== Drosophila melanogaster Ugalt (EG:100G10.5 protein) ==

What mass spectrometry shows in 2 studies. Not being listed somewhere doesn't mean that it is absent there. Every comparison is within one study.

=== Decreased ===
- indirect flight muscles of adult Drosophila melanogaster; salm knockdown vs wild type: 3.8× (n=2)

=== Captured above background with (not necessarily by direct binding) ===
- anti-GFP pull-downs from Drosophila S2 cells vs anti-GFP pull-downs from Drosophila S2 cells expressing GFP; detour:GFP pull-down vs GFP alone: quantified only in detour:GFP (n=3)

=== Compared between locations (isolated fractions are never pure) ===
- Drosophila melanogaster; jump muscle vs flight muscle: 12× lower (n=2)